Probable cysteine desulfurase, mitochondrial (SPBC21D10.11c) in Schizosaccharomyces pombe [O74351]

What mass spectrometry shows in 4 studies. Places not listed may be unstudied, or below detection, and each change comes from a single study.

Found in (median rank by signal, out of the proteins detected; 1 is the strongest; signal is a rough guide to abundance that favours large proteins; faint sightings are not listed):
• cultured cells | #750 of 2400 (3 studies, 680 to 950)

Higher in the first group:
• Schizosaccharomyces pombe whole-cell lysates; phosphate-free medium for 12 h vs before starvation: 1.3-fold
• Schizosaccharomyces pombe whole-cell lysates; phosphate-free medium for 24 h vs before starvation: 1.6-fold